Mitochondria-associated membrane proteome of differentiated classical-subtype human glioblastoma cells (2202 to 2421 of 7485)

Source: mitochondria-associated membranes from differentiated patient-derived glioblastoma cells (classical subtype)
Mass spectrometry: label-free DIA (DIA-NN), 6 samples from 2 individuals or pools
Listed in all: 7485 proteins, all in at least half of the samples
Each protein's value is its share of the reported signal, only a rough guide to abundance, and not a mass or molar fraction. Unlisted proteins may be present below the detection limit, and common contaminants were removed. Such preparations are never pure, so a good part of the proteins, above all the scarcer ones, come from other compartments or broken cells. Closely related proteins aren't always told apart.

2202. PPFIA1 – Liprin-alpha-1 [Q13136] [44 ppm, annotated in: cytoplasm and cell cortex]
2203. EXOC3 – Exocyst complex component 3 [O60645] [44 ppm, annotated in: cytoplasm and perinuclear region]
2204. TSC2 – Tuberin [P49815] [44 ppm, annotated in: lysosome and cytoplasm]
2205. COL2A1 – Collagen alpha-1(II) chain [P02458] [44 ppm, detected in 5 of 6, annotated in: secreted and extracellular space]
2206. DNM1L – Dynamin-1-like protein [O00429] [44 ppm, annotated in: cytoplasm and cytosol]
2207. GPM6B – Neuronal membrane glycoprotein M6-b [Q13491] [44 ppm, detected in 3 of 6, annotated in: cell membrane]
2208. RB1CC1 – RB1-inducible coiled-coil protein 1 [Q8TDY2] [44 ppm, annotated in: nucleus and cytoplasm]
2209. AKAP9 – A-kinase anchor protein 9 [Q99996] [44 ppm, annotated in: Golgi and cytoplasm]
2210. TUBB3 – Tubulin beta-3 chain [Q13509] [44 ppm, annotated in: cytoplasm and cytoskeleton]
2211. PSMA4 – Proteasome subunit alpha type-4 [P25789] [44 ppm, annotated in: cytoplasm and nucleus]
2212. DMAP1 – DNA methyltransferase 1-associated protein 1 [Q9NPF5] [44 ppm, annotated in: nucleus and cytoplasm]
2213. MAP2K2 – Dual specificity mitogen-activated protein kinase kinase 2 [P36507] [44 ppm, annotated in: cytoplasm and membrane]
2214. COL4A1 – Collagen alpha-1(IV) chain [P02462] [44 ppm, annotated in: secreted and extracellular space]
2215. POLR2B – DNA-directed RNA polymerase II subunit RPB2 [P30876] [44 ppm, annotated in: nucleus]
2216. ADNP – Activity-dependent neuroprotector homeobox protein [Q9H2P0] [44 ppm, annotated in: nucleus and chromosome]
2217. SATB2 – DNA-binding protein SATB2 [Q9UPW6] [44 ppm, annotated in: nucleus]
2218. DIAPH1 – Protein diaphanous homolog 1 [O60610] [44 ppm, annotated in: cell membrane and cell projection]
2219. SLC26A2 – Sulfate transporter [P50443] [44 ppm, annotated in: cell membrane and apical cell membrane]
2220. MPC2 – Mitochondrial pyruvate carrier 2 [O95563] [43 ppm, annotated in: mitochondrion]
2221. COL4A2 – Collagen alpha-2(IV) chain [P08572] [43 ppm, annotated in: secreted and extracellular space]
2222. KDELR1 – ER lumen protein-retaining receptor 1 [P24390] [43 ppm, annotated in: Golgi and cytoplasmic vesicle]
2223. PLBD2 – Putative phospholipase B-like 2 [Q8NHP8] [43 ppm, annotated in: lysosome]
2224. DCTN2 – Dynactin subunit 2 [Q13561] [43 ppm, annotated in: cytoplasm and cytoskeleton]
2225. CPSF1 – Cleavage and polyadenylation specificity factor subunit 1 [Q10570] [43 ppm, annotated in: nucleus and nucleoplasm]
2226. SLC27A1 – Long-chain fatty acid transport protein 1 [Q6PCB7] [43 ppm, annotated in: cell membrane and endomembrane system]
2227. ARL6IP6 – ADP-ribosylation factor-like protein 6-interacting protein 6 [Q8N6S5] [43 ppm, annotated in: nucleus]
2228. PTBP3 – Polypyrimidine tract-binding protein 3 [O95758] [43 ppm]
2229. SNX8 – Sorting nexin-8 [Q9Y5X2] [43 ppm, annotated in: early endosome membrane]
2230. MRPS26 – Small ribosomal subunit protein mS26 [Q9BYN8] [43 ppm, annotated in: mitochondrion]
2231. MRPL58 – Large ribosomal subunit protein mL62 [Q14197] [43 ppm, annotated in: mitochondrion]
2232. MOB2 – MOB kinase activator 2 [Q70IA6] [43 ppm, annotated in: nucleus and cytoplasm]
2233. TOR4A – Torsin-4A [Q9NXH8] [43 ppm, detected in 3 of 6, annotated in: membrane]
2234. PALM2AKAP2 – PALM2-AKAP2 fusion protein [Q9Y2D5] [43 ppm, annotated in: apical cell membrane]
2235. FITM2 – Acyl-coenzyme A diphosphatase FITM2 [Q8N6M3] [43 ppm, annotated in: endoplasmic reticulum]
2236. DNAJC7 – DnaJ homolog subfamily C member 7 [Q99615] [43 ppm, annotated in: cytoplasm and nucleus]
2237. FTSJ3 – pre-rRNA 2'-O-ribose RNA methyltransferase FTSJ3 [Q8IY81] [43 ppm, annotated in: nucleus and nucleolus]
2238. BCLAF1 – Bcl-2-associated transcription factor 1 [Q9NYF8] [43 ppm, annotated in: cytoplasm and nucleus]
2239. SDF2L1 – Stromal cell-derived factor 2-like protein 1 [Q9HCN8] [43 ppm, annotated in: endoplasmic reticulum]
2240. ACOT7 – Cytosolic acyl coenzyme A thioester hydrolase [O00154] [43 ppm, annotated in: cytoplasm and cytosol]
2241. LMBRD1 – Lysosomal cobalamin transport escort protein LMBD1 [Q9NUN5] [43 ppm, annotated in: endoplasmic reticulum and lysosome]
2242. PUM3 – Pumilio homolog 3 [Q15397] [43 ppm, annotated in: nucleus and nucleolus]
2243. B3GALT6 – Beta-1,3-galactosyltransferase 6 [Q96L58] [43 ppm, annotated in: Golgi]
2244. GREM1 – Gremlin-1 [O60565] [43 ppm, detected in 5 of 6, annotated in: secreted]
2245. MYO1E – Unconventional myosin-Ie [Q12965] [43 ppm, annotated in: cytoplasm and cytoskeleton]
2246. EIF3I – Eukaryotic translation initiation factor 3 subunit I [Q13347] [43 ppm, annotated in: cytoplasm]
2247. MAP1S – Microtubule-associated protein 1S [Q66K74] [43 ppm, annotated in: nucleus and cytoplasm]
2248. GTPBP4 – GTP-binding protein 4 [Q9BZE4] [43 ppm, annotated in: nucleus and nucleolus]
2249. PORCN – Protein-serine O-palmitoleoyltransferase porcupine [Q9H237] [43 ppm, annotated in: endoplasmic reticulum]
2250. SNX2 – Sorting nexin-2 [O60749] [43 ppm, annotated in: early endosome membrane and cell projection]
2251. PPOX – Protoporphyrinogen oxidase [P50336] [43 ppm, annotated in: mitochondrion]
2252. ANTXR2 – Anthrax toxin receptor 2 [P58335] [43 ppm, annotated in: cell membrane and endoplasmic reticulum]
2253. THOC6 – THO complex subunit 6 [Q86W42] [43 ppm, annotated in: nucleus]
2254. ACSL5 – Long-chain-fatty-acid--CoA ligase 5 [Q9ULC5] [43 ppm, detected in 4 of 6, annotated in: mitochondrion and endoplasmic reticulum]
2255. CHTOP – Chromatin target of PRMT1 protein [Q9Y3Y2] [43 ppm, annotated in: nucleus and nucleolus]
2256. UFD1 – Ubiquitin recognition factor in ER-associated degradation protein 1 [Q92890] [43 ppm, annotated in: nucleus and cytoplasm]
2257. POLR1G – DNA-directed RNA polymerase I subunit RPA34 [O15446] [43 ppm, annotated in: nucleus and nucleolus]
2258. SRSF7 – Serine/arginine-rich splicing factor 7 [Q16629] [43 ppm, annotated in: nucleus and cytoplasm]
2259. SLC5A3 – Sodium/myo-inositol cotransporter [P53794] [43 ppm, annotated in: apical cell membrane and basolateral cell membrane]
2260. HEXA – Beta-hexosaminidase subunit alpha [P06865] [43 ppm, annotated in: lysosome]
2261. CYP20A1 – Cytochrome P450 20A1 [Q6UW02] [43 ppm, annotated in: membrane]
2262. RFC4 – Replication factor C subunit 4 [P35249] [43 ppm, annotated in: nucleus]
2263. SNX18 – Sorting nexin-18 [Q96RF0] [42 ppm, annotated in: endomembrane system and endosome membrane]
2264. KIAA1217 – Sickle tail protein homolog [Q5T5P2] [42 ppm, annotated in: cytoplasm and cytoskeleton]
2265. EMG1 – Ribosomal RNA small subunit methyltransferase NEP1 [Q92979] [42 ppm, annotated in: nucleus and nucleolus]
2266. LEMD3 – Inner nuclear membrane protein Man1 [Q9Y2U8] [42 ppm, annotated in: nucleus]
2267. COPZ1 – Coatomer subunit zeta-1 [P61923] [42 ppm, annotated in: cytoplasm and Golgi]
2268. RASA3 – Ras GTPase-activating protein 3 [Q14644] [42 ppm, annotated in: cell membrane]
2269. MTREX – Exosome RNA helicase MTR4 [P42285] [42 ppm, annotated in: nucleus and nucleoplasm]
2270. DTX2 – Probable E3 ubiquitin-protein ligase DTX2 [Q86UW9] [42 ppm, detected in 5 of 6, annotated in: cytoplasm and nucleus]
2271. EXOC8 – Exocyst complex component 8 [Q8IYI6] [42 ppm, annotated in: cytoplasm and perinuclear region]
2272. MRPL19 – Large ribosomal subunit protein bL19m [P49406] [42 ppm, annotated in: mitochondrion]
2273. HTRA2 – Serine protease HTRA2, mitochondrial [O43464] [42 ppm, annotated in: mitochondrion and endoplasmic reticulum]
2274. PHIP – PH-interacting protein [Q8WWQ0] [42 ppm, annotated in: nucleus]
2275. CHPF2 – Chondroitin sulfate glucuronyltransferase [Q9P2E5] [42 ppm, annotated in: Golgi]
2276. PIGU – GPI-anchor transamidase component PIGU [Q9H490] [42 ppm, annotated in: endoplasmic reticulum]
2277. CMC1 – COX assembly mitochondrial protein homolog [Q7Z7K0] [42 ppm, annotated in: mitochondrion]
2278. DPF2 – Zinc finger protein ubi-d4 [Q92785] [42 ppm, annotated in: nucleus and cytoplasm]
2279. WDR46 – WD repeat-containing protein 46 [O15213] [42 ppm, annotated in: nucleus and nucleolus]
2280. NDST1 – Bifunctional heparan sulfate N-deacetylase/N-sulfotransferase 1 [P52848] [42 ppm, annotated in: Golgi]
2281. EIF4H – Eukaryotic translation initiation factor 4H [Q15056] [42 ppm, annotated in: cytoplasm and perinuclear region]
2282. DOCK6 – Dedicator of cytokinesis protein 6 [Q96HP0] [42 ppm, annotated in: cytoplasm and perinuclear region]
2283. DDX27 – Probable ATP-dependent RNA helicase DDX27 [Q96GQ7] [42 ppm, annotated in: nucleus and nucleolus]
2284. NIBAN1 – Protein Niban 1 [Q9BZQ8] [42 ppm, annotated in: cytoplasm and membrane]
2285. SLC31A1 – High affinity copper uptake protein 1 [O15431] [42 ppm, annotated in: cell membrane and early endosome membrane]
2286. PSMD13 – 26S proteasome non-ATPase regulatory subunit 13 [Q9UNM6] [42 ppm]
2287. TFIP11 – Tuftelin-interacting protein 11 [Q9UBB9] [42 ppm, annotated in: cytoplasm and nucleus]
2288. RBM19 – Probable RNA-binding protein 19 [Q9Y4C8] [42 ppm, annotated in: nucleus and nucleolus]
2289. PTP4A1 – Protein tyrosine phosphatase type IVA 1 [Q93096] [42 ppm, annotated in: cell membrane and early endosome]
2290. OGDHL – 2-oxoglutarate dehydrogenase-like, mitochondrial [Q9ULD0] [42 ppm, annotated in: mitochondrion]
2291. SAMHD1 – Deoxynucleoside triphosphate triphosphohydrolase SAMHD1 [Q9Y3Z3] [42 ppm, annotated in: nucleus and chromosome]
2292. RFC5 – Replication factor C subunit 5 [P40937] [42 ppm, annotated in: nucleus]
2293. RPL36AL – Ribosomal protein eL42-like [Q969Q0] [42 ppm, annotated in: cytoplasm]
2294. MYO1D – Unconventional myosin-Id [O94832] [42 ppm, annotated in: cytoplasm and perikaryon]
2295. CCDC51 – Mitochondrial potassium channel [Q96ER9] [42 ppm, annotated in: mitochondrion]
2296. MAD1L1 – Mitotic spindle assembly checkpoint protein MAD1 [Q9Y6D9] [42 ppm, annotated in: nucleus and chromosome]
2297. AGFG1 – Arf-GAP domain and FG repeat-containing protein 1 [P52594] [42 ppm, annotated in: nucleus and cytoplasmic vesicle]
2298. VLDLR – Very low-density lipoprotein receptor [P98155] [42 ppm, annotated in: cell membrane and membrane]
2299. STX10 – Syntaxin-10 [O60499] [42 ppm, annotated in: Golgi]
2300. STING1 – Stimulator of interferon genes protein [Q86WV6] [42 ppm, annotated in: endoplasmic reticulum and cytoplasm]
2301. DCLK1 – Serine/threonine-protein kinase DCLK1 [O15075] [41 ppm]
2302. KPNA4 – Importin subunit alpha-3 [O00629] [41 ppm, annotated in: cytoplasm and nucleus]
2303. ZDHHC5 – Palmitoyltransferase ZDHHC5 [Q9C0B5] [41 ppm, annotated in: cell membrane and synapse]
2304. SMARCD1 – SWI/SNF-related matrix-associated actin-dependent regulator of chromatin subfamily D member 1 [Q96GM5] [41 ppm, annotated in: nucleus]
2305. MRPS16 – Small ribosomal subunit protein bS16m [Q9Y3D3] [41 ppm, annotated in: mitochondrion]
2306. MYO10 – Unconventional myosin-X [Q9HD67] [41 ppm, annotated in: cytoplasm and cytosol]
2307. NPLOC4 – Nuclear protein localization protein 4 homolog [Q8TAT6] [41 ppm, annotated in: cytoplasm and cytosol]
2308. SRSF2 – Serine/arginine-rich splicing factor 2 [Q01130] [41 ppm, annotated in: nucleus and nucleoplasm]
2309. TUBA3E – Tubulin alpha-3E chain [Q6PEY2] [41 ppm, annotated in: cytoplasm and cytoskeleton]
2310. RNH1 – Ribonuclease inhibitor [P13489] [41 ppm, annotated in: cytoplasm and nucleus]
2311. NARS2 – Asparaginyl-tRNA synthetase [Q96I59] [41 ppm, annotated in: mitochondrion]
2312. DNAJB1 – DnaJ homolog subfamily B member 1 [P25685] [41 ppm, annotated in: cytoplasm and nucleus]
2313. MRPL17 – Large ribosomal subunit protein bL17m [Q9NRX2] [41 ppm, annotated in: mitochondrion]
2314. KIF3A – Kinesin-like protein KIF3A [Q9Y496] [41 ppm, annotated in: cytoplasm and cytoskeleton]
2315. WDR75 – WD repeat-containing protein 75 [Q8IWA0] [41 ppm, annotated in: nucleus and nucleolus]
2316. PUF60 – Poly(U)-binding-splicing factor PUF60 [Q9UHX1] [41 ppm, annotated in: nucleus]
2317. TSG101 – Tumor susceptibility gene 101 protein [Q99816] [41 ppm, annotated in: cytoplasm and early endosome membrane]
2318. ALG9 – Alpha-1,2-mannosyltransferase ALG9 [Q9H6U8] [41 ppm, annotated in: endoplasmic reticulum]
2319. TPX2 – Targeting protein for Xklp2 [Q9ULW0] [41 ppm, annotated in: nucleus and cytoplasm]
2320. UBTD1 – Ubiquitin domain-containing protein 1 [Q9HAC8] [41 ppm]
2321. KIF20A – Kinesin-like protein KIF20A [O95235] [41 ppm, annotated in: Golgi and cytoplasm]
2322. ZDHHC17 – Palmitoyltransferase ZDHHC17 [Q8IUH5] [41 ppm, annotated in: Golgi and cytoplasmic vesicle membrane]
2323. MRPL46 – Large ribosomal subunit protein mL46 [Q9H2W6] [41 ppm, annotated in: mitochondrion]
2324. BTN3A3 – Butyrophilin subfamily 3 member A3 [O00478] [41 ppm, annotated in: cell membrane]
2325. ATRX – Transcriptional regulator ATRX [P46100] [41 ppm, annotated in: nucleus and chromosome]
2326. DNAJB2 – DnaJ homolog subfamily B member 2 [P25686] [41 ppm, annotated in: cytoplasm and nucleus]
2327. PLCB3 – 1-phosphatidylinositol 4,5-bisphosphate phosphodiesterase beta-3 [Q01970] [41 ppm, annotated in: cytoplasm and membrane]
2328. SRSF9 – Serine/arginine-rich splicing factor 9 [Q13242] [41 ppm, annotated in: nucleus]
2329. MARK2 – Serine/threonine-protein kinase MARK2 [Q7KZI7] [41 ppm, annotated in: cell membrane and cytoplasm]
2330. SFXN4 – Sideroflexin-4 [Q6P4A7] [41 ppm, annotated in: mitochondrion]
2331. WIZ – Protein Wiz [O95785] [41 ppm, annotated in: nucleus]
2332. NBAS – NBAS subunit of NRZ tethering complex [A2RRP1] [41 ppm, annotated in: cytoplasm and endoplasmic reticulum]
2333. SPG7 – Mitochondrial inner membrane m-AAA protease component paraplegin [Q9UQ90] [41 ppm, annotated in: mitochondrion]
2334. FHDC1 – FH2 domain-containing protein 1 [Q9C0D6] [41 ppm, detected in 3 of 6, annotated in: cell projection and cilium]
2335. UGT8 – 2-hydroxyacylsphingosine 1-beta-galactosyltransferase [Q16880] [41 ppm, detected in 3 of 6, annotated in: membrane and endoplasmic reticulum]
2336. CSNK1G3 – Casein kinase I isoform gamma-3 [Q9Y6M4] [41 ppm, annotated in: cytoplasm]
2337. LIMCH1 – LIM and calponin homology domains-containing protein 1 [Q9UPQ0] [41 ppm, annotated in: cytoplasm and cytoskeleton]
2338. KRT8 – Keratin, type II cytoskeletal 8 [P05787] [41 ppm, annotated in: cytoplasm and nucleus]
2339. NCAPD2 – Condensin complex subunit 1 [Q15021] [41 ppm, annotated in: nucleus and cytoplasm]
2340. AHCTF1 – Protein ELYS [Q8WYP5] [41 ppm, annotated in: cytoplasm and nucleus]
2341. WDR3 – WD repeat-containing protein 3 [Q9UNX4] [41 ppm, annotated in: nucleus and nucleolus]
2342. SFXN5 – Sideroflexin-5 [Q8TD22] [41 ppm, annotated in: mitochondrion]
2343. EDEM3 – ER degradation-enhancing alpha-mannosidase-like protein 3 [Q9BZQ6] [41 ppm, annotated in: endoplasmic reticulum]
2344. TMEM167A – Protein kish-A [Q8TBQ9] [41 ppm, annotated in: Golgi]
2345. GET3 – ATPase GET3 [O43681] [41 ppm, annotated in: cytoplasm and endoplasmic reticulum]
2346. ENDOG – Endonuclease G, mitochondrial [Q14249] [41 ppm, annotated in: mitochondrion]
2347. ARL15 – ADP-ribosylation factor-like protein 15 [Q9NXU5] [41 ppm]
2348. EHMT1 – Histone-lysine N-methyltransferase EHMT1 [Q9H9B1] [41 ppm, annotated in: nucleus and chromosome]
2349. CBR1 – Carbonyl reductase [NADPH] 1 [P16152] [41 ppm, annotated in: cytoplasm]
2350. ATP7A – Copper-transporting ATPase 1 [Q04656] [40 ppm, annotated in: Golgi and cell membrane]
2351. ENTPD4 – Ectonucleoside triphosphate diphosphohydrolase 4 [Q9Y227] [40 ppm, annotated in: cytoplasmic vesicle and autophagosome membrane]
2352. DDX41 – Probable ATP-dependent RNA helicase DDX41 [Q9UJV9] [40 ppm, annotated in: nucleus and cytoplasm]
2353. TERT – Telomerase reverse transcriptase [O14746] [40 ppm, detected in 5 of 6, annotated in: nucleus and nucleolus]
2354. CHD1 – Chromodomain-helicase-DNA-binding protein 1 [O14646] [40 ppm, annotated in: nucleus and cytoplasm]
2355. KIDINS220 – Kinase D-interacting substrate of 220 kDa [Q9ULH0] [40 ppm, annotated in: membrane and late endosome]
2356. ANP32B – Acidic leucine-rich nuclear phosphoprotein 32 family member B [Q92688] [40 ppm, annotated in: nucleus and cytoplasm]
2357. ZNF207 – BUB3-interacting and GLEBS motif-containing protein ZNF207 [O43670] [40 ppm, annotated in: nucleus and chromosome]
2358. STRAP – Serine-threonine kinase receptor-associated protein [Q9Y3F4] [40 ppm, annotated in: cytoplasm and nucleus]
2359. LMTK2 – Serine/threonine-protein kinase LMTK2 [Q8IWU2] [40 ppm, annotated in: membrane]
2360. UCHL1 – Ubiquitin carboxyl-terminal hydrolase isozyme L1 [P09936] [40 ppm, annotated in: cytoplasm and endoplasmic reticulum]
2361. KGD4 – Alpha-ketoglutarate dehydrogenase component 4 [P82909] [40 ppm, annotated in: mitochondrion]
2362. PXDN – Peroxidasin homolog [Q92626] [40 ppm, annotated in: secreted and extracellular space]
2363. YKT6 – Synaptobrevin homolog YKT6 [O15498] [40 ppm, annotated in: cytoplasm and cytosol]
2364. RPA2 – Replication protein A 32 kDa subunit [P15927] [40 ppm, annotated in: nucleus and pml body]
2365. MAGED2 – Melanoma-associated antigen D2 [Q9UNF1] [40 ppm]
2366. TTC17 – Tetratricopeptide repeat protein 17 [Q96AE7] [40 ppm, annotated in: cytoplasm and cell membrane]
2367. LSM8 – U6 snRNA-associated Sm-like protein LSm8 [O95777] [40 ppm, annotated in: nucleus]
2368. TRIM25 – E3 ubiquitin/ISG15 ligase TRIM25 [Q14258] [40 ppm, annotated in: cytoplasm and stress granule]
2369. TMEM201 – Transmembrane protein 201 [Q5SNT2] [40 ppm, annotated in: nucleus and cytoplasm]
2370. DHTKD1 – 2-oxoadipate dehydrogenase complex component E1 [Q96HY7] [40 ppm, annotated in: mitochondrion]
2371. THOC2 – THO complex subunit 2 [Q8NI27] [40 ppm, annotated in: nucleus and cytoplasm]
2372. SLC25A25 – Mitochondrial adenyl nucleotide antiporter SLC25A25 [Q6KCM7] [40 ppm, annotated in: mitochondrion]
2373. ROMO1 – Reactive oxygen species modulator 1 [P60602] [40 ppm, annotated in: mitochondrion]
2374. CDC42EP1 – Cdc42 effector protein 1 [Q00587] [40 ppm, annotated in: endomembrane system and cytoplasm]
2375. RAB29 – Ras-related protein Rab-7L1 [O14966] [40 ppm, annotated in: cell membrane and cytoplasm]
2376. ZBTB10 – Zinc finger and BTB domain-containing protein 10 [Q96DT7] [40 ppm, annotated in: nucleus]
2377. AQR – RNA helicase aquarius [O60306] [40 ppm, annotated in: nucleus and nucleoplasm]
2378. DNM3 – Dynamin-3 [Q9UQ16] [40 ppm, annotated in: cytoplasm and cytoskeleton]
2379. EXD2 – Exonuclease 3'-5' domain-containing protein 2 [Q9NVH0] [40 ppm, annotated in: mitochondrion and nucleus]
2380. SDF2 – Stromal cell-derived factor 2 [Q99470] [40 ppm, annotated in: secreted]
2381. GRAMD2B – GRAM domain-containing protein 2B [Q96HH9] [40 ppm]
2382. FZD7 – Frizzled-7 [O75084] [40 ppm, annotated in: cell membrane and endosome membrane]
2383. ATP5MJ – ATP synthase F(0) complex subunit j, mitochondrial [P56378] [40 ppm, annotated in: mitochondrion]
2384. DDX47 – Probable ATP-dependent RNA helicase DDX47 [Q9H0S4] [40 ppm, annotated in: nucleus and nucleolus]
2385. KPNA7 – Importin subunit alpha-8 [A9QM74] [39 ppm, annotated in: nucleus]
2386. STXBP5 – Syntaxin-binding protein 5 [Q5T5C0] [39 ppm, annotated in: cytoplasm and cell membrane]
2387. TAOK3 – Serine/threonine-protein kinase TAO3 [Q9H2K8] [39 ppm, annotated in: cytoplasm and cell membrane]
2388. FKRP – Ribitol 5-phosphate transferase FKRP [Q9H9S5] [39 ppm, annotated in: Golgi and secreted]
2389. TOLLIP – Toll-interacting protein [Q9H0E2] [39 ppm, annotated in: cytoplasm and endosome]
2390. HDAC1 – Histone deacetylase 1 [Q13547] [39 ppm, annotated in: nucleus]
2391. BZW2 – eIF5-mimic protein 1 [Q9Y6E2] [39 ppm, annotated in: cytoplasm]
2392. FAM20C – Extracellular serine/threonine protein kinase FAM20C [Q8IXL6] [39 ppm, annotated in: Golgi and secreted]
2393. MEST – Mesoderm-specific transcript homolog protein [Q5EB52] [39 ppm, annotated in: endoplasmic reticulum]
2394. EPB41 – Protein 4.1 [P11171] [39 ppm, annotated in: cytoplasm and cytoskeleton]
2395. CCAR1 – Cell division cycle and apoptosis regulator protein 1 [Q8IX12] [39 ppm, annotated in: cytoplasm and perinuclear region]
2396. ABR – Active breakpoint cluster region-related protein [Q12979] [39 ppm, annotated in: cell projection and dendritic spine]
2397. TFB2M – Dimethyladenosine transferase 2, mitochondrial [Q9H5Q4] [39 ppm, annotated in: mitochondrion]
2398. POM121C – Nuclear envelope pore membrane protein POM 121C [A8CG34] [39 ppm, annotated in: nucleus and nuclear pore complex]
2399. VEZF1 – Vascular endothelial zinc finger 1 [Q14119] [39 ppm, annotated in: nucleus]
2400. VPS53 – Vacuolar protein sorting-associated protein 53 homolog [Q5VIR6] [39 ppm, annotated in: Golgi and endosome membrane]
2401. SLC35D1 – Nucleotide sugar transporter SLC35D1 [Q9NTN3] [39 ppm, detected in 5 of 6, annotated in: endoplasmic reticulum]
2402. RRS1 – Ribosome biogenesis regulatory protein homolog [Q15050] [39 ppm, annotated in: nucleus and nucleolus]
2403. MATN2 – Matrilin-2 [O00339] [39 ppm, detected in 5 of 6, annotated in: secreted]
2404. CNOT1 – CCR4-NOT transcription complex subunit 1 [A5YKK6] [39 ppm, annotated in: cytoplasm and p-body]
2405. CDK2 – Cyclin-dependent kinase 2 [P24941] [39 ppm, annotated in: cytoplasm and cytoskeleton]
2406. FARS2 – Phenylalanine--tRNA ligase, mitochondrial [O95363] [39 ppm, annotated in: mitochondrion]
2407. NUDCD1 – NudC domain-containing protein 1 [Q96RS6] [39 ppm, detected in 4 of 6, annotated in: cytoplasm and nucleus]
2408. SERINC5 – Serine incorporator 5 [Q86VE9] [39 ppm, annotated in: cell membrane and cytoplasm]
2409. CNPY3 – Protein canopy homolog 3 [Q9BT09] [39 ppm, annotated in: endoplasmic reticulum]
2410. CSNK2A1 – Casein kinase II subunit alpha [P68400] [39 ppm, annotated in: nucleus]
2411. SH3PXD2B – SH3 and PX domain-containing protein 2B [A1X283] [39 ppm, annotated in: cytoplasm and cell projection]
2412. NOL6 – Nucleolar protein 6 [Q9H6R4] [39 ppm, annotated in: nucleus and nucleolus]
2413. SORBS2 – Sorbin and SH3 domain-containing protein 2 [O94875] [39 ppm, annotated in: cytoplasm and perinuclear region]
2414. DRG1 – Developmentally-regulated GTP-binding protein 1 [Q9Y295] [39 ppm, annotated in: nucleus and cytoplasm]
2415. ELAC2 – Zinc phosphodiesterase ELAC protein 2 [Q9BQ52] [39 ppm, annotated in: mitochondrion and nucleus]
2416. KDM3B – Lysine-specific demethylase 3B [Q7LBC6] [39 ppm, annotated in: nucleus]
2417. SLTM – SAFB-like transcription modulator [Q9NWH9] [39 ppm, annotated in: nucleus]
2418. SNX29 – Sorting nexin-29 [Q8TEQ0] [39 ppm, detected in 5 of 6]
2419. THOC5 – THO complex subunit 5 [Q13769] [39 ppm, annotated in: nucleus and cytoplasm]
2420. RXRB – Retinoic acid receptor RXR-beta [P28702] [39 ppm, annotated in: nucleus and cytoplasm]
2421. FLNC – Filamin-C [Q14315] [39 ppm, annotated in: cytoplasm and membrane]